# I79_006558 (Guanine nucleotide-binding protein subunit alpha-13), Cricetulus griseus

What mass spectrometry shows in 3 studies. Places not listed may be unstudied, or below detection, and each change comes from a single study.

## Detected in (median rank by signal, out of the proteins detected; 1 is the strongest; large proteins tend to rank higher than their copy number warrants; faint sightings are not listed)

* CHO-K1GS cells [#1600 of 4700 (1 study)]
* CHO-K1 cells [#2600 of 5000 (2 studies, 2300 to 2900)]

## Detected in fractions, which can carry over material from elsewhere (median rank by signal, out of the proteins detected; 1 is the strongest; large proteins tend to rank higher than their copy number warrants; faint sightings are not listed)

* CHO cells, subcellular fractions pooled [#1200 of 4600 (1 study)]